## Macaca fascicularis VPS4B (vesicle-fusing ATPase) [A0A2K5VZZ1]

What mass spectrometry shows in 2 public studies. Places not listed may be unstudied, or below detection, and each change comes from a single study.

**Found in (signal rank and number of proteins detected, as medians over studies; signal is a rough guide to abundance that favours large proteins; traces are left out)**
spinal cord — #1500 of 5200 (1 study)
liver — #2200 of 4300 (1 study)
cerebral cortex — #2600 of 5300 (1 study)